Glycine max LOC100801466 Pyruvate kinase

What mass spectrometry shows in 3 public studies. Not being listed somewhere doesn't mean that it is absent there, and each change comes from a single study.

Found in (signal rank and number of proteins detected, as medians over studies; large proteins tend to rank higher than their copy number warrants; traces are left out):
tofu: no. 260 of 1300 (1 study)
seed: no. 440 of 3500 (1 study)
miso (microbial community with Glycine max): no. 310 of 1200 (1 study)
leaf: no. 500 of 1900 (1 study)